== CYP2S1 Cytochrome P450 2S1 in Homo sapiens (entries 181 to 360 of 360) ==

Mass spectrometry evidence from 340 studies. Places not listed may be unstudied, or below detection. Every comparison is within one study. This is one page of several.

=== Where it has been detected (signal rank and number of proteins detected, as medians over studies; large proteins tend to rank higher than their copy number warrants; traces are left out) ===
hESC-derived organoids; rank 4500 of 7200 (1 study)
VL-17A cells; rank 4200 of 6100 (1 study)
HEK293T cells; rank 4300 of 6300 (3 studies, 1800 to 4500)
NCI-H660 cells; rank 5200 of 9500 (1 study)
Flp-In T-REx 293 cells; rank 4900 of 8300 (1 study)
Calu-3 cells (Homo sapiens with Severe acute respiratory syndrome coronavirus 2); rank 4700 of 7400 (1 study)
HFFF2 cells (Homo sapiens with Human betaherpesvirus 5); rank 4500 of 6800 (1 study)
skin tumor; rank 4400 of 6500 (1 study)
iPSC-derived neurons; rank 4700 of 6900 (5 studies, 1800 to 4800)
HAP1 cells; rank 4700 of 7100 (6 studies, 1600 to 5200)
cultured cancer cells; rank 5200 of 8300 (1 study)
MIA PaCa-2 cells; rank 5300 of 8600 (1 study)
skin organoid epidermis; rank 4800 of 7100 (1 study)
liver endothelial cells; rank 5300 of 8400 (1 study)
OVCAR-3 cells; rank 5000 of 7300 (1 study)
HEK293 cells; rank 5100 of 7700 (7 studies, 2600 to 5800)
Huh7 cells; rank 5000 of 7400 (5 studies, 2300 to 7100)
K562 cells; rank 5300 of 8100 (2 studies, 5200 to 5400)
endothelial colony forming cells; rank 5400 of 8300 (1 study)
PANC-1 cells; rank 5400 of 7800 (1 study)
HT-1080 cells; rank 5900 of 8900 (1 study)
blood outgrowth endothelial cells; rank 5700 of 8300 (1 study)
MDA-MB-231 cells; rank 6200 of 9500 (2 studies, 5900 to 6400)
T-REx-293 cells; rank 6100 of 8900 (1 study)
1321N1 cells; rank 7400 of 11000 (1 study)

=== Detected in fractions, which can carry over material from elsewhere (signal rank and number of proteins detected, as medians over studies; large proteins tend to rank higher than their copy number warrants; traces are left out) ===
Caco-2 cells, membranes; rank 94 of 2600 (1 study)
induced pluripotent stem cells, mitochondria-enriched membranes; rank 200 of 3300 (1 study)
HEK293T cells, SEC61b-positive ER membrane vesicles; rank 150 of 1700 (1 study)
gastric mucus, mucus; rank 260 of 970 (1 study)
trophectoderm stem cells, nanovesicles; rank 540 of 2100 (1 study)
A549 cells, late endosomes (Homo sapiens with Influenza A virus); rank 1100 of 7200 (1 study)
A549 cells, early endosomes (Homo sapiens with Influenza A virus); rank 1200 of 7400 (1 study)
pancreatic cancer cell lines, nucleus; rank 730 of 2800 (1 study)
HEK293T cells, microsomes; rank 1000 of 5600 (1 study)
pancreatic cancer cell lines, cell surface; rank 860 of 3600 (1 study)
HEK293T cells, REEP5-positive ER membrane vesicles; rank 940 of 3700 (1 study)
NCCIT cells, membranes; rank 980 of 3400 (1 study)
naive pluripotent stem cells, chromatin; rank 1300 of 5600 (1 study)

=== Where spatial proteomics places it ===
endoplasmic reticulum; MRC-5 cells, fibroblasts, THP-1 cells, A549 cells

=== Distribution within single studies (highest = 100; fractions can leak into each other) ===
upper aerodigestive tract cancer cell lines 100, large intestine cancer cell lines 82, stomach cancer cell lines 75, esophagus cancer cell lines 65, down to biliary tract cancer cell lines 11
HCC1954 cells 100, HCC1937 cells 47, HCC1569 cells 23, LCC2 cells 23, down to SK-BR-3 cells 18
HCC1143 cells 100, T47D cells 74, HCC38 cells 37, SUM149PT cells 23, down to CAL-51 cells 19
MDA-MB-231 cells 100, HCC1937 cells 85, MDA-MB-468 cells 74, HCC1599 cells 54, down to HCC2157 cells 28
induced pluripotent stem cells 100
Kupffer cells 100, liver sinusoidal endothelial cells 9, hepatic stellate cells 6
induced pluripotent stem cells 100, embryoid bodies 29, foreskin fibroblasts 13
induced pluripotent stem cells 100, HT-29 cells 21, RKO cells 7
embryonic stem cells 100, embryoid bodies 54, foreskin fibroblasts 36
embryonic stem cells 100, embryoid bodies 60, foreskin fibroblasts 40
SKM-1 cells 100, ME-1 cells 64, OCI-AML2 cells 47, HEL92.1.7 cells 38, down to MV4-11 cells 12
RPMI-7951 cells 100, SK-MEL-3 cells 94, G-361 cells 70, SK-MEL-1 cells 17, down to A375 cells 1
KYSE-270 cells 100, COR-L24 cells 94, SU.86.86 cells 65
embryonic stem cells 100, 2102Ep cells 91
Caco-2 cells membranes 100, PNT2 cells membranes 5
induced pluripotent stem cells 100, iPSC-derived endothelial cells 4, HUVEC 2
fractions of trophectoderm stem cells: nanovesicles 100, whole 34, extracellular vesicles 30
CAL-33 cells 100, HEK293T cells 6, Jurkat cells 3
PLC/PRF/5 cells 100, SNU-182 cells 31, HuH-6 cells 28, SNU-387 cells 25, down to Huh7 cells 1
HPAC cells 100, AsPC-1 cells 35, SW1990 cells 6, Panc 10.05 cells 3, down to PANC-1 cells 2
PLC/PRF/5 cells 100, SNU-182 cells 31, Huh-6 cells 28, PH5CH cells 25, down to Huh7 cells 1
MOLM-16 cells 100, NOMO-1 cells 99, K562 cells 18
fractions of HEK293T cells: REEP5-positive ER membrane vesicles 100, microsomes 10, whole 5
fractions of HEK293T cells: SEC61b-positive ER membrane vesicles 100, microsomes 19, whole 7

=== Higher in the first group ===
gefitinib (48 h) vs untreated, both with control siRNA, in human A431 epidermoid carcinoma cells: 1.3x (n=3)
actinomycin D + nutlin-3a vs untreated, in human A549 lung carcinoma cells (lysate): 21x (n=3)
interferon alpha (500 U/mL, 16 h) vs untreated, in eGFP-expressing cells, in human A549 cells with doxycycline-induced expression of a V5-tagged protein: 1.5x (n=3)
primary colorectal cancer tumour vs normal colon tissue, in formalin-fixed paraffin-embedded tissue from colorectal cancer patients: 1.8x (n=16)
differentiated cells vs stem cells, in differentiated epithelial cells of human colon organoids grown in vitro vs stem cells of human colon organoids grown in vitro: 1.7x (n=3)
IKKα knockout vs wild type, in human colorectal cancer patient-derived organoid cells: 2.6x (n=3)
colorectal adenocarcinoma vs matched benign colonic mucosa, in colorectal adenocarcinoma tissue of colorectal cancer patients vs colonic mucosa of colorectal cancer patients: 1.7x (n=15)
FBL knockdown vs scrambled control, 96 h, in cultured human cells: 1.8x (n=3)
STM METTL3 inhibitor vs DMSO, in cultured human cells: 1.4x (n=4)
LIN28B siRNA vs non-targeting control siRNA, in human Daoy medulloblastoma cells: 1.8x (n=3)
neoplastic parenchyma vs histologically healthy acinar parenchyma, in microdissected parenchymal regions of pancreas from pancreatic ductal adenocarcinoma patients: 9.7x (n=9)
5 µM FRB44 vs untreated, in patient-derived GNS166 glioma stem cells cultured as adherent neural stem cell cultures: quantified only in FRB44 (n=4)
5 µM FRB56 vs untreated, in patient-derived GNS166 glioma stem cells cultured as adherent neural stem cell cultures: quantified only in FRB56 (n=4)
E326K GCase overexpression vs empty vector, in human Flp-In T-REx HEK293 cells inducibly expressing V5-FLAG-tagged GCase or empty vector: 1.3x (n=2)
ATP5F1B knockout vs wild type, in human HEK293 cells: 3.7x (n=3)
SDHA knockout vs control, in human HEK293 cells: 2.1x (n=3)
hypoxia (1% O2, 1 week) vs normoxia (21% O2), in human HEK293 wild-type cells: 1.9x (n=3)
HNF4A DNA-binding domain deletion vs wild type, at day 16, in immature hepatocytes (day 16 of differentiation) derived from human embryonic stem cells: 2.9x (n=4)
PHD2 and GSTP1 double knockout vs control, in human HT29 colorectal cancer cells: 2x (n=3)
iPSC 201B7 vs parental dermal fibroblasts, in human induced pluripotent stem cells 201B7 vs human dermal fibroblasts HDF1388 in culture: quantified only in iPSC (n=3)
liver metastasis vs normal adjacent colon mucosa, in liver tissue of patients with metastatic colorectal cancer vs colon tissue of patients with metastatic colorectal cancer: 3.2x (n=4)
hepatocellular carcinoma tumor vs adjacent non-tumorous liver, in immune cell-depleted cell pellets (tumor, hepatocyte and stromal cells) from liver tissue of patients with hepatocellular carcinoma: 6.2x (n=29)
compound T (48 h) vs DMSO, in human LNCaP cells: 1.8x (n=3)
squamous cell carcinoma vs adenocarcinoma, in early-stage non-small cell lung cancer tumours: 1.7x (n=32)
M1 polarization (LPS + IFN-gamma) vs M2 polarization (IL-4 + IL-13), in in vitro polarized macrophages derived from blood monocytes of healthy donors: 2.1x (n=3)
PRLX-93936 (500 nM, 10 h) vs DMSO, in human PANC-1 pancreatic cancer cells: 1.9x (n=3)
pancreatic ductal adenocarcinoma vs normal, in formalin-fixed paraffin-embedded pancreas tissue from people: quantified only in ductal adenocarcinoma (n=9)
day 59 duct-like organoids vs day 13 pancreatic progenitors, in pancreatic cells differentiated in vitro from human embryonic stem cell line HUES8: 3.4x (n=3)
PC3 prostate cancer cells vs benign RWPE-1 cells, both in MEM, in human PC3 prostate cancer cells vs human RWPE-1 benign prostate epithelial cells: 2.7x (n=3)
compound T (48 h) vs DMSO, in human PC3 cells: 1.7x (n=3)
signet ring carcinoma cells vs non-cancerous epithelial cells, in laser-microdissected cells from formalin-fixed prostate tissue of a patient with signet ring cell carcinoma: 8x (n=3)
KSFM vs MEM culture medium in RWPE-1 cells, in human RWPE-1 benign prostate epithelial cells: 1.6x (n=3)
MZ1-resistant vs parental, in human SUM159 breast cancer cells: 1.6x (n=4)
hypoxia vs normoxia, both at pH 7.4, in human SW1222 colorectal cancer cells: 2.7x (n=3)
hypoxia vs normoxia, both at pH 6.4, in human SW1222 colorectal cancer cells: 4.3x (n=3)
acidic pH 6.4 vs pH 7.4, both in hypoxia, in human SW1222 colorectal cancer cells: 2.5x (n=3)
PMA-differentiated M0 macrophages vs undifferentiated THP-1 monocytes, in PMA-differentiated human THP-1 macrophages vs human THP-1 cells: 5.4x (n=3)
DON vs untreated, in human U937 promonocytic cells: 1.6x (n=3)
DON plus prostratin vs untreated, in human U937 promonocytic cells: 1.7x (n=3)
100 mM ethanol for 48 h vs untreated, in human VL-17A cells (HepG2 derivative overexpressing alcohol dehydrogenase and CYP2E1): 1.8x (n=5)

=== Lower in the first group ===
dexamethasone (1 µM, 48 h) vs untreated, in human A549 lung adenocarcinoma cells: 1.9x (n=4)
adrenocortical tumour vs normal adrenal tissue, in adrenal gland tissue from children: 1.5x (n=32)
day 25 vs day 0 of differentiation, in human cerebral organoids derived from stem cells: 4.4x (n=4)
day 43 vs day 0 of differentiation, in human cerebral organoids derived from stem cells: 6.6x (n=4)
day 70 vs day 0 of differentiation, in human cerebral organoids derived from stem cells: 6.3x (n=4)
day 120 vs day 0 of differentiation, in human cerebral organoids derived from stem cells: 6.1x (n=4)
colorectal cancer vs adenoma, in colorectal carcinoma tissue vs colorectal adenoma tissue: 1.7x (n=30)
cortical organoids (IDMA medium) vs undifferentiated iPSCs, in 10-week cortical organoids differentiated from human induced pluripotent stem cells vs human induced pluripotent stem cells (UCLiOO017-A-1 line): quantified only in iPSC (n=3)
embryoid bodies vs iPSCs, in embryoid bodies differentiated from human hi12 iPSCs vs human hi12 induced pluripotent stem cells: 3.5x (n=3)
embryoid body differentiation vs undifferentiated stem cells, in embryoid bodies differentiated from human H9 embryonic stem cells vs human H9 embryonic stem cells: 1.9x (n=3)
embryoid body differentiation vs undifferentiated stem cells, in embryoid bodies differentiated from human HS980 embryonic stem cells vs human HS980 embryonic stem cells: 1.7x (n=3)
doxycycline-induced EWSR1-FLI1 knockdown vs untreated, in human EW-7 Ewing sarcoma cells with doxycycline-inducible EWSR1-FLI1 shRNA: 1.5x (n=3)
gefitinib-resistant HCC827/GR vs parental HCC827, in human HCC827 lung adenocarcinoma cells: 2.5x (n=3)
AOX expression in COX6B1 knockout vs COX6B1 knockout, in human HEK293 cells: 1.9x (n=3)
day 12 of hepatogenic differentiation vs day 0 undifferentiated, in human induced pluripotent stem cells undergoing hepatogenic differentiation: 6.3x (n=4)
JMJD5 knockout vs wild type, in human HepG2 cells: 1.6x (n=3)
25 µM mitragynine (24 h) vs DMSO vehicle, in human HT-29 colorectal adenocarcinoma cells: 2.8x (n=5)
50 µM mitragynine (24 h) vs DMSO vehicle, in human HT-29 colorectal adenocarcinoma cells: 2.4x (n=5)
ulcer edge vs paired non-involved tissue, in ileal biopsies from patients with Crohn's disease: 1.8x (n=8)
DMAG-17 (3 days) vs untreated, in proliferative early-passage human IMR90 lung fibroblasts: 1.6x (n=3)
induced hepatocytes vs iPSCs, both control, in induced hepatocytes differentiated from human iPSCs in culture vs human induced pluripotent stem cells: 5.7x (n=5)
Ngn2-induced neurons (18 days) vs hiPSCs, in human hiPSC-derived Ngn2-induced neurons vs human hiPSCs: 7.6x (n=2)
differentiation time point 10 vs time point 1, in human iPSC-derived NGN2-induced glutamatergic neurons: 4.6x (n=2)
day 1 vs day 0 of neuronal differentiation, in H9 human embryonic stem cells differentiating into induced neurons by NGN2 induction: 1.8x (n=2)
day 2 vs day 0 of neuronal differentiation, in H9 human embryonic stem cells differentiating into induced neurons by NGN2 induction: 3.8x (n=2)
day 4 vs day 0 of neuronal differentiation, in H9 human embryonic stem cells differentiating into induced neurons by NGN2 induction: 11x (n=2)
day 6 vs day 0 of neuronal differentiation, in H9 human embryonic stem cells differentiating into induced neurons by NGN2 induction: 24x (n=2); this study has 3 more such comparisons
9 days of differentiation vs undifferentiated iPSCs, in human iPSC-derived NGN2-induced glial-free excitatory neurons (igNeurons) differentiated from iPSCs: 17x (n=3)
day 40 neurons vs undifferentiated iPSCs, in human iPSC-derived NGN2-induced glial-free excitatory neurons (igNeurons) differentiated from iPSCs: 12x (n=3)
day 7 of neuronal induction vs undifferentiated iPSCs, in human iPSC-derived cells carrying doxycycline-inducible NGN2, cultured feeder-free: 6.3x (n=3)
day 14 of neuronal induction vs undifferentiated iPSCs, in human iPSC-derived cells carrying doxycycline-inducible NGN2, cultured feeder-free: 6.3x (n=3)
Crohn's disease vs healthy control, in intestinal biopsies (ileum or colon) from newly diagnosed, treatment-naive patients and healthy controls: 2.5x (n=67)
iPSC-derived endothelial cells (day 21) vs undifferentiated iPSCs, in human iPSC-derived endothelial cells vs human induced pluripotent stem cells: 18x (n=3)
day 17 of differentiation vs day 0, in human induced pluripotent stem cells differentiated into keratinocytes in culture: 1.5x (n=5)
passage 0 vs day 17 of differentiation, in human induced pluripotent stem cells differentiated into keratinocytes in culture: 6.6x (n=5)
day 3 of neuronal differentiation vs undifferentiated iPSCs, in human KOLF2.1J iPSCs differentiated into neurons in culture: 4.6x (n=5)
day 7 of neuronal differentiation vs undifferentiated iPSCs, in human KOLF2.1J iPSCs differentiated into neurons in culture: 16x (n=5)
day 10 of neuronal differentiation vs undifferentiated iPSCs, in human KOLF2.1J iPSCs differentiated into neurons in culture: 21x (n=5)
day 14 of neuronal differentiation vs undifferentiated iPSCs, in human KOLF2.1J iPSCs differentiated into neurons in culture: 29x (n=5); this study has 2 more such comparisons
day 1 vs day 0 of doxycycline-induced NGN3 differentiation, in human NGN3-inducible iPSC-derived neurons (NGN3m line) differentiated in culture: 1.7x (n=3)
day 3 vs day 0 of doxycycline-induced NGN3 differentiation, in human NGN3-inducible iPSC-derived neurons (NGN3m line) differentiated in culture: 4.4x (n=3)
day 4 of differentiation vs day 0 iPSCs, in human Ff-I01 iPSCs differentiated into hepatocyte-like cells in 2D culture: 1.4x (n=2)
day 7 of differentiation vs day 0 iPSCs, in human Ff-I01 iPSCs differentiated into hepatocyte-like cells in 2D culture: 1.6x (n=3)
day 9 of differentiation vs day 0 iPSCs, in human Ff-I01 iPSCs differentiated into hepatocyte-like cells in 2D culture: 3.2x (n=3)
day 11 of differentiation vs day 0 iPSCs, in human Ff-I01 iPSCs differentiated into hepatocyte-like cells in 2D culture: 5.4x (n=3); this study has 3 more such comparisons
erdafitinib-resistant vs parental, in human JMSU1 bladder cancer cells: 1.6x (n=3)
large cell neuroendocrine carcinoma vs adenocarcinoma, in early-stage non-small cell lung cancer tumours: 1.5x (n=10)
M2a (M-CSF, then IL-4 and IL-13) vs M1 (GM-CSF, then LPS and IFN-γ), in primary human monocyte-derived macrophages differentiated in vitro from blood CD14+ monocytes: 2.6x (n=4)
M2c (M-CSF, then IL-10) vs M1 (GM-CSF, then LPS and IFN-γ), in primary human monocyte-derived macrophages differentiated in vitro from blood CD14+ monocytes: 2.3x (n=4)
differentiation time point 10 vs time point 1, in human iPSC-derived patterned motor neurons: 9.7x (n=2)
neural progenitor cells vs pluripotent stem cells, in neural progenitor cells differentiated from human induced pluripotent stem cells vs human induced pluripotent stem cells: quantified only in iPSC (n=6)
day 21 neural stem cells vs day 0 iPSCs, in 3D neural stem cell spheroids derived from human SBAD2 iPSCs by neural induction vs human SBAD2 induced pluripotent stem cells: quantified only in hiPSC D0 (n=5)
radioresistant OE33R vs parental radiosensitive OE33P, in human OE33 oesophageal adenocarcinoma cells: 3.5x (n=4)
8 days vs 0 min of differentiation, in human pluripotent stem cells differentiating into cerebral organoids: 2.1x (n=4)
2% DMSO vs N2B27 medium without DMSO, in human naive pluripotent stem cells differentiated in 2D culture toward trophectoderm: 1.6x

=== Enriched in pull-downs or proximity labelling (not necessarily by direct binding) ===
calnexin-HA pull-down vs untagged-cell pull-down, mock-infected, in anti-HA pull-downs of ER-enriched post-mitochondrial fractions from human A549 cells: 7x (n=6)
wild-type envelope pull-down vs control pull-down, in anti-FLAG pull-downs from human HaCaT keratinocytes expressing FLAG-tagged dengue virus envelope protein: 3.7x (n=3)
POU5F1B-HA pull-down vs GFP control, in anti-HA pull-downs from human HT29 colorectal cancer cells with doxycycline-induced transgene: quantified only in HT29 POU5F1B (n=3)

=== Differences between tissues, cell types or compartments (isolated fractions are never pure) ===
embryonal carcinoma cells vs foreskin fibroblasts, in Homo sapiens: quantified only in EC cells (n=3)
immune-enriched vs tumor-enriched cellular neighborhood, in archival FFPE triple-negative breast cancer tissue, laser-microdissected cellular neighborhoods: quantified only in immune-enriched (n=4)
cultured fibroblasts vs cultured keratinocytes, in Homo sapiens: 330x higher (n=5)
embryonic stem cells vs foreskin fibroblasts, in Homo sapiens: quantified only in hESCs (n=3)
epithelium overlying fibroblastic foci vs IPF alveoli, in laser-capture microdissected formalin-fixed lung tissue from humans: 2.5x higher (n=11)
fibroblasts vs iPSCs, in Homo sapiens: 7.5x lower (n=3)
foreskin fibroblasts vs H9 embryonic stem cells, in Homo sapiens: 2.8x lower (n=3)
foreskin fibroblasts vs HS980 embryonic stem cells, in Homo sapiens: 2.5x lower (n=3)
microsomes vs cell lysate, in human HEK293T cells expressing cleavable epitope-tagged SEC61b: 2.3x higher (n=3)
hepatic stellate cells vs hepatocytes, in Homo sapiens: quantified only in Stellate cells (n=3)
HepG2 cells vs PH5CH hepatocytes, in Homo sapiens: 2.1x lower (n=3)
HLE cells vs PH5CH hepatocytes, in Homo sapiens: 9.7x lower (n=3)
HT-29 cells vs iPSCs, in Homo sapiens: 4.7x lower (n=3)
HUVECs vs iPSCs, in Homo sapiens: 41x lower (n=3)
hiPS cells vs HEK293 cells, both carrying inducible KRAB-dCas9, in Homo sapiens: 53x higher (n=3)
KURAMOCHI vs CAOV3 cells, in Homo sapiens: 3.8x lower (n=6)
nucleus vs cytosol, in human neural stem cells: 1.8x higher (n=4)
stroma vs tumor epithelium, in Homo sapiens: 12x lower (n=15)
RKO cells vs iPSCs, in Homo sapiens: 14x lower (n=3)